**Pulmonary artery plasma metabolites two minutes into exercise recovery versus rest in people with connective tissue disease and suspected or confirmed pulmonary arterial hypertension**

Adults with connective tissue disease and suspected or confirmed pulmonary arterial hypertension underwent right heart catheterization while pedalling a cycle ergometer to their symptom limit. Pulmonary artery plasma taken at rest was compared with plasma taken two minutes into recovery, while the person kept pedalling without resistance.

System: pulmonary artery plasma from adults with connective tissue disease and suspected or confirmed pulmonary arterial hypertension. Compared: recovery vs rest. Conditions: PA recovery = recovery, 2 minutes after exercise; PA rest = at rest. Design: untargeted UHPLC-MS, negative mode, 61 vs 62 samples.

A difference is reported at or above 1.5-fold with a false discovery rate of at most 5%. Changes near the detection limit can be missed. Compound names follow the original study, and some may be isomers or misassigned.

Of 65 compounds compared, 5 were higher and none lower in “PA recovery” than in “PA rest”.

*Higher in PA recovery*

| name | fold change | replicates agreeing |
| --- | --- | --- |
| Lactic acid | 4.1× | 61/61 |
| Pyruvic acid | 2.8× | 61/61 |
| Succinic acid | 2.3× | 61/61 |
| Malic acid | 1.9× | 58/61 |
| Fumaric acid | 1.7× | 56/61 |

Lactate, pyruvate, succinate, malate and fumarate remain raised early in recovery, so the glycolytic and TCA cycle products released during exertion have not yet cleared. Two minutes is a very short recovery, and these levels largely resemble peak exercise.